**Rattus norvegicus Impa2 (Inositol monophosphatase 2)**

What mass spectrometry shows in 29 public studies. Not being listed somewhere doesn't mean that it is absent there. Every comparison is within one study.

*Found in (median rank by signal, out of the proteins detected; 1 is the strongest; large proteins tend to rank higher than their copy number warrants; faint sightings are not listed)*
* heart  no. 1100 of 4100 (10 studies, middle half 950 to 1400)
* left ventricle  no. 1300 of 5400 (1 study)
* right ventricle  no. 1300 of 5300 (1 study)
* heart ventricle  no. 950 of 2100 (1 study)
* kidney  no. 1900 of 5100 (5 studies, 1500 to 2300)
* heart left ventricle  no. 1700 of 3400 (3 studies, 1300 to 1700)
* right atrium  no. 2600 of 5700 (1 study)
* kidney tubules  no. 2800 of 5900 (1 study)
* left atrium  no. 2700 of 5600 (1 study)
* PC12 cells  no. 2500 of 3900 (1 study)
* NR8383 cells  no. 3100 of 6000 (1 study)
* heart primordium  no. 3600 of 7200 (1 study)
* glomerulus  no. 3300 of 6200 (1 study)
* trigeminal ganglion  no. 3100 of 4800 (1 study)
* liver  no. 2800 of 4100 (3 studies, 2400 to 3500)
* primitive heart tube  no. 3800 of 7100 (1 study)
* INS-1 cells  no. 3300 of 5000 (1 study)
* cardiomyocytes  no. 3500 of 5500 (1 study)
* INS-1E cells  no. 5300 of 10000 (1 study)

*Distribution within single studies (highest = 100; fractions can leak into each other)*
* left ventricle 100, right ventricle 97, right atrium 22, left atrium 18
* heart 100, kidney 43, skeletal muscle 15, spleen 14, down to lung 6
* tumor cell spheroids 100, angiotumoroids 28
* fractions of INS-1E cells: cytoplasm 100, whole 29

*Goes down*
* angiotumoroids of primary rat breast tumor cells co-cultured with adipose-derived microvascular fragments in low-attachment culture vs spheroids of primary rat breast tumor cells grown in low-attachment culture; angiotumoroid (tumor cells plus microvascular fragments) vs tumor cell spheroid: 3.5× (n=4)

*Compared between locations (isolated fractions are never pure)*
* Rattus norvegicus INS-1E cells; cytoplasm vs total lysate: 2.6× higher (n=3)
* Rattus norvegicus INS-1E cells; nucleus vs total lysate: quantified only in total (n=3)
* Rattus norvegicus; kidney vs lung: 8.4× higher (n=8, technical repeats)
* heart tissue of rats; left atrium vs left ventricle: 5.2× lower (n=3)
* Rattus norvegicus; lung vs kidney: 9× lower (n=4)
* heart tissue of rats; right atrium vs right ventricle: 4.3× lower (n=3)
* Rattus norvegicus; skeletal muscle vs heart: 4.6× lower (n=8, technical repeats)